**Proteins in the wall of the inferior horn of the lateral ventricle from elderly human brains without Alzheimer's disease**

Tissue was taken at autopsy from the upper wall of the inferior (temporal) horn of the lateral ventricle of donors in their late seventies who had no Alzheimer's disease. This region includes the ependymal cells lining the ventricle, nearby choroid plexus and the adjacent brain tissue. Homogenates were separated into fractions, and the membrane and cytosolic fractions were measured by isobaric-tag mass spectrometry.

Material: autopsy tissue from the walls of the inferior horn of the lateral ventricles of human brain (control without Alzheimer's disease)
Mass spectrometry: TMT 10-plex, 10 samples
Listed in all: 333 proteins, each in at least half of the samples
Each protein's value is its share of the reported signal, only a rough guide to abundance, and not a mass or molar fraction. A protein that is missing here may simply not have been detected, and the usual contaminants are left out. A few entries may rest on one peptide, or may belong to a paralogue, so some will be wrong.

MBP; 4.6%
CNP; 3.9%
GFAP; 3.6%
GAPDH; 2.9%
NEFL; 2.6%
DPYSL2; 2.6%
NEFM; 2.4%
PKM2; 2.3%
ENO1; 2.2%
PLP1; 2.2%
ALDOA; 1.9%
TUBA1A; 1.9%
ACTG1; 1.9%
TUBB4A; 1.6%
SPTAN1; 1.4%
PRDX1; 1.3%
ALB; 1.3%
YWHAE; 1.2%
PMP2; 1.2%
INA; 0.95%
MSN; 0.95%
PGK1; 0.93%
GSN; 0.92%
CLDN11; 0.87%
Fructose-bisphosphate aldolase (B7Z3K9); 0.78%
NEFH; 0.74%
ATP1A1; 0.71%
DDAH1; 0.65%
SCRN1; 0.63%
MDH2; 0.63%
EEF1A1; 0.63%
YWHAZ; 0.63%
TPPP3; 0.61%
PLEC; 0.58%
SPTBN1; 0.58%
GOT2; 0.58%
SOD2; 0.54%
HIST1H1E; 0.51%
YWHAG; 0.49%
ANXA6; 0.49%
TPI1; 0.48%
CNDP2; 0.44%
CRYAB; 0.43%
PGAM1; 0.43%
Transaldolase (A0A140VK56); 0.43%
HIST1H4H; 0.42%
CBR1; 0.42%
GO2-q chimeric G-protein (A0A142CHG9); 0.42%
Sodium/potassium-transporting ATPase subunit alpha (B7Z9V4); 0.41%
Aspartate aminotransferase (A0A140VK69); 0.41%
HEL113; 0.41%
STMN1; 0.41%
Phosphoserine aminotransferase (B4DHQ3); 0.38%
BIN1; 0.38%
HSP90AA1; 0.38%
cDNA FLJ76863, highly similar to Homo sapiens stress-induced-phosphoprotein 1 (Hsp70/Hsp90-organizing protein) (STIP1), mRNA (A8K690); 0.37%
NPEPPS; 0.37%
CAMK2A; 0.37%
RPS27A; 0.36%
GPI; 0.36%
EPB41L2; 0.36%
CLTC; 0.36%
SLC25A4; 0.35%
SIRT2; 0.35%
RDX; 0.34%
DBI; 0.33%
HAPLN2; 0.33%
TUBB2A; 0.32%
DYNC1H1; 0.32%
S100B; 0.31%
Testis secretory sperm-binding protein Li 236P (A0A140VKA9); 0.3%
cDNA FLJ77877, highly similar to Human ENO2 neuron specific (gamma) enolase (A8K3B0); 0.3%
UBE1; 0.3%
NME1-NME2; 0.3%
LGALS1; 0.29%
HSPA2; 0.28%
GDI1; 0.28%
ACO2; 0.28%
ATP5IF1; 0.27%
TUBA4A; 0.26%
HEL-S-7; 0.26%
S100A6; 0.26%
MAPK1; 0.26%
ALDH7A1; 0.25%
S100A1; 0.25%
MDH1; 0.25%
Histone H2B (B4DR52); 0.24%
AHCY; 0.24%
CD9; 0.24%
NRGN; 0.23%
HSPA12A; 0.23%
TUBB4B; 0.23%
VDAC1; 0.22%
HBD; 0.22%
VSNL1; 0.22%
MAP1B; 0.21%
ATP1B1; 0.2%
PRDX5; 0.2%
TXN; 0.19%
MAOB; 0.19%
NSF; 0.19%
GNB1; 0.19%
UCHL1; 0.19%
TUBB3; 0.19%
PFN1; 0.19%
DNCL1; 0.19%
HEL-S-271; 0.18%
cDNA, FLJ94267, highly similar to Homo sapiens glutathione S-transferase omega 1 (GSTO1), mRNA (B2R983); 0.18%
H3F3B; 0.18%
LDHB; 0.18%
SEPT7; 0.18%
TF; 0.17%
Testis secretory sperm-binding protein Li 233m (A0A140VKA6); 0.17%
ALDH5A1; 0.16%
ALDH9A1; 0.16%
VDAC2; 0.16%
CALM2; 0.15%
PCMT1; 0.15%
ATP6V1E1; 0.15%
cDNA FLJ50510, highly similar to Heat shock 70 kDa protein 4 (B4DH02); 0.15%
RAN; 0.15%
ZNF648; 0.15%
DNM1; 0.15%
DKFZp686N02209; 0.15%
HEL-S-71; 0.15%
CA1; 0.15%
FABP3; 0.14%
FSCN1; 0.14%
HEL-S-130P; 0.14%
S100A13; 0.14%
CAPS; 0.14%
PGM1; 0.14%
cDNA, FLJ92973, highly similar to Homo sapiens villin 2 (ezrin) (VIL2), mRNA (B2R6J2); 0.13%
BASP1; 0.13%
ARF3; 0.13%
SEPTIN2; 0.13%
MARCKS; 0.13%
HSPE1; 0.13%
AK1; 0.12%
cDNA FLJ56034, highly similar to 4-aminobutyrate aminotransferase, mitochondrial (EC 2.6.1.19) (B7Z1V4); 0.12%
NCAM1; 0.12%
ACTC1; 0.12%
ALDH2; 0.11%
HSPD1; 0.11%
MAP1LC3A; 0.11%
PPA1; 0.11%
ECHS1; 0.11%
GPM6B; 0.11%
S-(hydroxymethyl)glutathione dehydrogenase (Q5U043); 0.1%
GPD1; 0.1%
Acylphosphatase (A0A140VJD7); 0.1%
Reticulon (B7Z8W8); 0.1%
ENPP6; 0.099%
cDNA FLJ54776, highly similar to Cell division control protein 42 homolog (B4E1U9); 0.098%
Alpha-1,4 glucan phosphorylase (Q59GM9); 0.096%
CNTN1; 0.095%
CFL1; 0.094%
H2AX; 0.094%
GNG7; 0.092%
TMSB10; 0.09%
PACSIN1; 0.089%
STX1B; 0.089%
TPT1; 0.089%
RAB10; 0.088%
SEPTIN8; 0.086%
LANCL1; 0.085%
HMGB1; 0.085%
SLC25A5; 0.084%
AKR1B1; 0.082%
GLUL; 0.08%
VAT1; 0.079%
CYCS; 0.079%
RAP1A; 0.078%
FABP7; 0.078%
HRSP12; 0.077%
MAPRE2; 0.077%
DYNLL2; 0.077%
ARHGDIA; 0.076%
HEBP1; 0.076%
RTN1; 0.076%
BCAS1; 0.075%
ECH1; 0.074%
HEL-S-115; 0.073%
YWHAQ; 0.071%
PAICS; 0.069%
SORD; 0.069%
MAPT; 0.068%
HADH; 0.067%
ESD; 0.065%
PFN2; 0.065%
SLC25A3; 0.064%
SELENBP1; 0.063%
NDRG2; 0.063%
ALDH1A1; 0.062%
GLTP; 0.061%
DPYSL5; 0.06%
THY1; 0.059%
Testicular tissue protein Li 198 (A0A140VJX1); 0.057%
GLOD4; 0.057%
PPIB; 0.056%
GRHPR; 0.056%
Delta-aminolevulinic acid dehydratase (Q6ZMU0); 0.054%
GNPDA1; 0.054%
UBE2V2; 0.054%
VCP; 0.053%
cDNA, FLJ94921, highly similar to Homo sapiens prolyl endopeptidase (PREP), mRNA (B2RAH7); 0.053%
Testicular secretory protein Li 7 (A0A140VK07); 0.052%
Rab GDP dissociation inhibitor (B4DLV7); 0.051%
HEL-S-102; 0.051%
UBE2L3; 0.051%
ARHG; 0.051%
AK3; 0.05%
ANXA2; 0.049%
ACOT7; 0.048%
PRDX3; 0.048%
CANX; 0.047%
TPM1; 0.047%
CS; 0.046%
Inositol-1-monophosphatase (A0A140VJL8); 0.046%
HNRNPA2B1; 0.046%
YWHAB; 0.046%
ASPA; 0.045%
HSPA9; 0.045%
Mitochondrial transcription factor A (E5KSX8); 0.044%
COTL1; 0.044%
cDNA, FLJ94534, highly similar to Homo sapiens capping protein (actin filament), gelsolin-like(CAPG), mRNA (B2R9S4); 0.044%
GSTM5; 0.044%
RAC1; 0.043%
RALA; 0.043%
ACTN4; 0.042%
IDH2; 0.042%
AHNAK; 0.042%
COX4I1; 0.042%
cDNA FLJ60094, highly similar to F-actin capping protein subunit beta (B4DWA6); 0.042%
EPB41L3; 0.042%
SH3BGRL3; 0.042%
CRYL1; 0.042%
Glutathione S-transferase (Q59EJ5); 0.042%
TBCB; 0.041%
YWHAH; 0.04%
HINT1; 0.04%
HACD3; 0.039%
PHGDH; 0.039%
HIBCH; 0.038%
PFKP; 0.038%
cDNA, FLJ92661, highly similar to Homo sapiens microtubule-associated protein, RP/EB family, member 3 (MAPRE3), mRNA (B2R5W6); 0.038%
ATP6V1G2; 0.037%
RTN4; 0.037%
HIST1H3D; 0.036%
PITPNA; 0.036%
Sodium/potassium-transporting ATPase subunit alpha (B2RAQ4); 0.035%
ALDH6A1; 0.035%
IGSF8; 0.034%
HEL-S-64p; 0.034%
CAPZA2; 0.034%
ANLN; 0.033%
FMNL2; 0.033%
TUBB; 0.032%
LDHA; 0.031%
PCAF N-terminal domain-containing protein (K7ERQ8); 0.031%
DCXR; 0.031%
PAFAH1B3; 0.03%
FH; 0.03%
CSRP1; 0.03%
FABP5; 0.03%
COL23A1; 0.029%
CFL2; 0.029%
cDNA FLJ46359 fis, clone TESTI4049786, highly similar to Hexokinase-1 (EC 2.7.1.1) (B3KXY9); 0.028%
ATP1B2; 0.028%
GNA13; 0.027%
HEL-75; 0.027%
PEA15; 0.027%
MGST3; 0.027%
DLST; 0.026%
RAD23B; 0.026%
CRYM; 0.026%
FN3K; 0.026%
T-complex protein 1 subunit delta (A8K3C3); 0.025%
HEL-S-304; 0.025%
MPI; 0.024%
SEPTIN4; 0.024%
SLC44A2; 0.024%
CRYZ; 0.024%
APEX1; 0.023%
IDH3A; 0.023%
GPX1; 0.022%
APRT; 0.022%
SVIP; 0.022%
ATP5F1C; 0.022%
RAB2B; 0.022%
Testicular tissue protein Li 164 (A0A140VJT8); 0.021%
MAP1LC3B2; 0.021%
PPA2; 0.021%
ME2; 0.021%
GNAS; 0.021%
TUFM; 0.021%
TSPAN8; 0.021%
ANXA1; 0.02%
CRKL; 0.02%
PDXP; 0.02%
SKP1; 0.02%
FAM49B; 0.02%
HEL-S-275; 0.018%
PEDS1-UBE2V1; 0.018%
PYGM; 0.018%
MTPN; 0.018%
UQCRC1; 0.018%
FAM162A; 0.018%
DECR1; 0.017%
AKR7A2; 0.017%
C11orf54; 0.016%
PRKCA; 0.016%
RAB7A; 0.016%
MT3; 0.016%, seen in 9 of 10
TXNDC17; 0.016%
UBE2L3/KRAS fusion protein (I1SRC5); 0.015%
EIF5A; 0.014%
CTNND2; 0.014%
C10orf70; 0.014%
Interleukin enhancer-binding factor 2 (F4ZW62); 0.014%
GABARAPL2; 0.014%
ARF4; 0.012%
CSTB; 0.011%
CLIC1; 0.011%
LOC401404; 0.011%
PTPRZ1; 0.011%
PHYHIPL; 0.0097%
DLD; 0.0091%
cDNA FLJ56425, highly similar to Very-long-chain specific acyl-CoAdehydrogenase, mitochondrial (EC 1.3.99.-) (B4DEA8); 0.009%
WARS1; 0.0071%
DDB1; 0.0069%
CARHSP1; 0.0067%
HEL-S-303; 0.0059%

Values are each protein's share of the total measured signal, not absolute amounts. Myelin components (myelin basic protein, CNP, proteolipid protein and claudin-11) rank among the most abundant proteins, alongside GFAP and the neurofilament subunits, so the sample is dominated by periventricular white matter and astrocytes rather than ventricular lining alone. Albumin probably reflects blood and fluid trapped in the tissue.